# CLDN3 Uncharacterized protein in Sus scrofa

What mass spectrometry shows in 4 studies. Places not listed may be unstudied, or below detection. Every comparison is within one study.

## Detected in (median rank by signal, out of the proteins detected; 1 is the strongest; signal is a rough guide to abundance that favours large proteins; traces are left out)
  ileum: no. 240 of 3300 (1 study)
  distal colon: no. 380 of 3200 (1 study)
  jejunum: no. 410 of 3500 (1 study)
  duodenum: no. 540 of 3500 (1 study)
  cecum: no. 660 of 3500 (1 study)
  pancreas: no. 1200 of 6900 (1 study)
  pancreatic ductal organoids: no. 1500 of 8300 (1 study)
  proximal colon: no. 1100 of 3500 (1 study)
  liver: no. 3900 of 5600 (1 study)